**Akr1b7 Aldo-keto reductase family 1 member B7, Rattus norvegicus [Q5RJP0]**

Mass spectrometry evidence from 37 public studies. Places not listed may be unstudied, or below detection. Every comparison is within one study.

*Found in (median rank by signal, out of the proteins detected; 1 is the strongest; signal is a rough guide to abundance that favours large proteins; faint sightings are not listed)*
- NR8383 cells; #42 of 1300 (1 study)
- NR8383 macrophages; #55 of 1300 (1 study)
- C6 cells; #68 of 1300 (1 study)
- PC12 cells; #420 of 2700 (2 studies, 36 to 800)
- testis; #540 of 2900 (3 studies, 500 to 3200)
- ovary; #630 of 2400 (1 study)
- liver; #790 of 3300 (7 studies, 41 to 2400)
- heart; #620 of 2000 (6 studies, 360 to 2300)
- cerebellar white matter; #1000 of 4900 (1 study)
- heart left ventricle; #880 of 3400 (3 studies, 280 to 1200)
- skeletal muscle; #680 of 1700 (1 study)
- brain; #1100 of 2800 (5 studies, 800 to 2500)
- spinal cord; #1200 of 3900 (2 studies, 980 to 1500)
- kidney; #1200 of 2900 (3 studies, 850 to 1200)
- hippocampus; #1800 of 6800 (4 studies, 980 to 3300)
- frontal cortex; #1700 of 5800 (2 studies, 1600 to 1900)
- Sertoli cells; #1500 of 4400 (1 study)
- spinal dorsal horn; #970 of 1700 (1 study)
- heart ventricle; #1200 of 2100 (1 study)
- lung; #1500 of 2700 (1 study)
- cerebellum molecular layer; #2000 of 5100 (1 study)
- spermatocytes; #2600 of 4300 (1 study)

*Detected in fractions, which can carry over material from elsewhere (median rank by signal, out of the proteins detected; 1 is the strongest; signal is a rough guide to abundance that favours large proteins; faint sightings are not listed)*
- NR8383 cells, culture medium; #21 of 450 (1 study)
- NR8383 macrophages, culture medium; #26 of 540 (1 study)
- C6 cells, culture medium; #37 of 630 (1 study)
- frontal cortex, synaptosomes; #1900 of 6700 (1 study)

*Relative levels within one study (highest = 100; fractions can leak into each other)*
- testis 100, heart 74, skeletal muscle 56, kidney 53, down to spleen 6

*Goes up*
- liver microsomal fraction of adult male Wistar rats | morphine (10 mg/kg daily, 10 days) vs saline control | 4.4-fold (n=3)
- rat PC12 cells (total cell lysate) | ATG5 knockout vs wild type | 2.3-fold (n=3)

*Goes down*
- ventricular heart tissue of 3-week-old rats | Rbm20 knockout vs wild type | 2.3-fold (n=8)

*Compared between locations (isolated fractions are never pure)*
- Rattus norvegicus | kidney vs lung | 4-fold higher (n=8, technical repeats)
- Rattus norvegicus | skeletal muscle vs liver, both fresh frozen | 170-fold lower (n=4)
- Rattus norvegicus | testis vs liver, both fresh frozen | 15-fold lower (n=4)